## coro6 (Coronin) in Danio rerio [ENSDARP00000108102]

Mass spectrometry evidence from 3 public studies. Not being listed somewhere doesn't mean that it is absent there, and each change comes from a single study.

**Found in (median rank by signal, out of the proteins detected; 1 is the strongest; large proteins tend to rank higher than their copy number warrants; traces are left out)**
* ventricle  no. 880 of 5000 (1 study)
* atrium  no. 1000 of 5300 (1 study)
* larval trunk  no. 2300 of 5700 (1 study)
* embryo  no. 3300 of 7700 (1 study)